Title: Sus scrofa SAL1, Salivary lipocalin

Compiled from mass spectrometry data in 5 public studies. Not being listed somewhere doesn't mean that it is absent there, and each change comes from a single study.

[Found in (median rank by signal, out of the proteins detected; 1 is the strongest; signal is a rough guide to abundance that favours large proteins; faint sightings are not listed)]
- cerebrospinal fluid  #52 of 740 (1 study)
- sperm  #770 of 1800 (1 study)
- endometrium  #1500 of 5100 (1 study)
- blood plasma  #700 of 1000 (1 study)

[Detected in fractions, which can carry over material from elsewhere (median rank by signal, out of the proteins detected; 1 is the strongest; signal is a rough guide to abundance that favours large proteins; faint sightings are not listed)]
- wastewater, soluble fraction (Homo sapiens with Sus scrofa with Gallus gallus with Bos taurus with Rattus norvegicus with Mus musculus)  #180 of 620 (1 study)